# Positive-ion lipid species detected in the canine cancer cell line 17CM98

Cells of the canine cancer line 17CM98, from an established veterinary tumour cell line panel, were grown in RPMI 1640 with 10% fetal bovine serum, washed and pelleted at one million cells per sample. Lipids were extracted with methyl-tert-butyl ether and analysed by reversed-phase LC-MS in positive ion mode. The survey was made to relate lipid make-up, especially polyunsaturated fatty acid content, to sensitivity to ferroptosis, an iron-dependent cell death driven by peroxidation of polyunsaturated lipids.

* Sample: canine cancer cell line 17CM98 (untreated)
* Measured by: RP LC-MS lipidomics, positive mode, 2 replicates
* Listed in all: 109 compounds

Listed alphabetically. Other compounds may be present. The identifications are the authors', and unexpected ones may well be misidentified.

{"compound": "CE 16:0", "found in": "2/2"}
{"compound": "CE 16:1", "found in": "2/2"}
{"compound": "CE 17:1", "found in": "2/2"}
{"compound": "CE 18:1", "found in": "2/2"}
{"compound": "CE 18:2", "found in": "2/2"}
{"compound": "CE 18:3", "found in": "2/2"}
{"compound": "CE 20:1", "found in": "2/2"}
{"compound": "CE 20:2", "found in": "2/2"}
{"compound": "CE 20:3", "found in": "2/2"}
{"compound": "CE 20:4", "found in": "2/2"}
{"compound": "CE 20:5", "found in": "2/2"}
{"compound": "CE 22:3", "found in": "2/2"}
{"compound": "CE 22:4", "found in": "2/2"}
{"compound": "CE 22:5", "found in": "2/2"}
{"compound": "CE 22:6", "found in": "2/2"}
{"compound": "CE 24:4", "found in": "2/2"}
{"compound": "Cer 16:1;O2/24:0", "found in": "2/2"}
{"compound": "Cer 18:0;O2/16:0", "found in": "2/2"}
{"compound": "Cer 18:0;O2/22:0", "found in": "2/2"}
{"compound": "Cer 18:0;O2/24:0", "found in": "1/2"}
{"compound": "Cer 18:0;O2/24:1", "found in": "2/2"}
{"compound": "Cer 18:1;O/22:0", "found in": "2/2"}
{"compound": "Cer 18:1;O2/14:0", "found in": "2/2"}
{"compound": "Cer 18:1;O2/15:0", "found in": "2/2"}
{"compound": "Cer 18:1;O2/16:0", "found in": "2/2"}
{"compound": "Cer 18:1;O2/18:0", "found in": "2/2"}
{"compound": "Cer 18:1;O2/20:0", "found in": "2/2"}
{"compound": "Cer 18:1;O2/21:0", "found in": "2/2"}
{"compound": "Cer 18:1;O2/22:0", "found in": "2/2"}
{"compound": "Cer 18:1;O2/22:1", "found in": "2/2"}
{"compound": "Cer 18:1;O2/23:0", "found in": "2/2"}
{"compound": "Cer 18:1;O2/24:0", "found in": "2/2"}
{"compound": "Cer 18:1;O2/24:1", "found in": "2/2"}
{"compound": "Cer 18:1;O2/26:1", "found in": "2/2"}
{"compound": "Cer 18:2;O2/16:0", "found in": "2/2"}
{"compound": "Cer 18:2;O2/22:0", "found in": "2/2"}
{"compound": "Cer 18:2;O2/23:0", "found in": "2/2"}
{"compound": "Cer 18:2;O2/24:0", "found in": "2/2"}
{"compound": "Coenzyme Q10", "found in": "2/2"}
{"compound": "DG 14:0_16:0", "found in": "2/2"}
{"compound": "DG 14:0_16:1", "found in": "2/2"}
{"compound": "DG 16:0_16:0", "found in": "2/2"}
{"compound": "DG 16:0_16:1", "found in": "2/2"}
{"compound": "DG 16:0_17:1", "found in": "2/2"}
{"compound": "DG 16:0_18:0", "found in": "2/2"}
{"compound": "DG 16:0_18:1", "found in": "2/2"}
{"compound": "DG 16:0_20:3", "found in": "1/2"}
{"compound": "DG 16:0_20:4", "found in": "2/2"}
{"compound": "DG 16:1_24:0", "found in": "2/2"}
{"compound": "DG 17:2_18:0", "found in": "2/2"}
{"compound": "DG 18:0_18:0", "found in": "2/2"}
{"compound": "DG 18:0_18:1", "found in": "2/2"}
{"compound": "DG 18:0_20:2", "found in": "2/2"}
{"compound": "DG 18:0_20:4", "found in": "2/2"}
{"compound": "DG 18:0_22:4", "found in": "2/2"}
{"compound": "DG 18:0_22:5", "found in": "2/2"}
{"compound": "DG 18:1_18:2", "found in": "2/2"}
{"compound": "DG 18:1_20:2", "found in": "1/2"}
{"compound": "DG 18:1_20:4", "found in": "2/2"}
{"compound": "DG 18:1_22:4", "found in": "2/2"}
{"compound": "DG 18:1_22:6", "found in": "2/2"}
{"compound": "Hex2Cer 18:1;O2/16:0", "found in": "2/2"}
{"compound": "Hex2Cer 18:1;O2/24:1", "found in": "2/2"}
{"compound": "HexCer 18:1;O2/16:0", "found in": "2/2"}
{"compound": "HexCer 18:1;O2/22:0", "found in": "2/2"}
{"compound": "SM 32:0;O2", "found in": "2/2"}
{"compound": "SM 32:1;O2", "found in": "2/2"}
{"compound": "SM 33:0;O2", "found in": "2/2"}
{"compound": "SM 33:1;O2", "found in": "2/2"}
{"compound": "SM 34:0;O2", "found in": "2/2"}
{"compound": "SM 34:1;O2", "found in": "2/2"}
{"compound": "SM 34:1;O3", "found in": "2/2"}
{"compound": "SM 34:2;O2", "found in": "2/2"}
{"compound": "SM 35:1;O2", "found in": "2/2"}
{"compound": "SM 36:0;O2", "found in": "2/2"}
{"compound": "SM 36:1;O2", "found in": "2/2"}
{"compound": "SM 36:2;O2", "found in": "2/2"}
{"compound": "SM 38:0;O2", "found in": "2/2"}
{"compound": "SM 38:1;O2", "found in": "2/2"}
{"compound": "SM 38:2;O2", "found in": "2/2"}
{"compound": "SM 40:0;O2", "found in": "2/2"}
{"compound": "SM 40:1;O2", "found in": "2/2"}
{"compound": "SM 41:1;O2", "found in": "2/2"}
{"compound": "SM 42:1;O2", "found in": "2/2"}
{"compound": "SM 42:2;O2", "found in": "2/2"}
{"compound": "SM 42:3;O2", "found in": "2/2"}
{"compound": "SM 44:2;O2", "found in": "2/2"}
{"compound": "ST 27:1;O", "found in": "2/2"}
{"compound": "ST 27:2;O", "found in": "2/2"}
{"compound": "TG 12:0_12:0_14:0", "found in": "1/2"}
{"compound": "TG 12:0_12:0_16:0", "found in": "2/2"}
{"compound": "TG 12:0_14:0_16:0", "found in": "2/2"}
{"compound": "TG 13:0_14:0_16:0", "found in": "2/2"}
{"compound": "TG 14:0_14:0_16:0", "found in": "2/2"}
{"compound": "TG 14:0_14:0_16:1", "found in": "2/2"}
{"compound": "TG 14:0_15:0_16:0", "found in": "2/2"}
{"compound": "TG 14:0_15:0_18:1", "found in": "2/2"}
{"compound": "TG 14:0_15:0_18:4", "found in": "2/2"}
{"compound": "TG 14:0_16:0_16:0", "found in": "2/2"}
{"compound": "TG 14:0_16:0_16:1", "found in": "2/2"}
{"compound": "TG 14:0_16:0_18:1", "found in": "2/2"}
{"compound": "TG 14:0_16:1_17:1", "found in": "2/2"}
{"compound": "TG 15:0_16:0_16:0", "found in": "2/2"}
{"compound": "TG 15:0_16:0_18:1", "found in": "2/2"}
{"compound": "TG 16:0_16:0_16:0", "found in": "2/2"}
{"compound": "TG 16:0_16:0_18:0", "found in": "2/2"}
{"compound": "TG 16:0_16:0_18:1", "found in": "2/2"}
{"compound": "TG 16:0_16:1_22:6", "found in": "2/2"}
{"compound": "TG 16:0_18:0_20:0", "found in": "2/2"}

The species span cholesteryl esters, ceramides, mono- and dihexosylceramides, sphingomyelins, diacylglycerols, triacylglycerols and coenzyme Q10. Polyunsaturated chains appear in several classes, for example CE 20:4, CE 22:6 and DG 18:0_20:4. Phospholipids such as PC and PE were measured in negative ion mode and are not part of this list.